Coagulation factor V (F5), Oryctolagus cuniculus

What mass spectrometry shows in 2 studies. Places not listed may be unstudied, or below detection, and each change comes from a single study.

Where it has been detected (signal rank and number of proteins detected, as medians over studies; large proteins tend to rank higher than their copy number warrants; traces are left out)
- heart left ventricle	rank 2000 of 4300 (1 study)

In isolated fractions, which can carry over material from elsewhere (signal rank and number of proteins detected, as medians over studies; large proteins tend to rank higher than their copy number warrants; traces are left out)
- blood serum, depleted of abundant proteins	rank 71 of 310 (1 study)
- blood serum, depleted of abundant proteins (Oryctolagus cuniculus with Schistosoma japonicum)	rank 72 of 280 (1 study)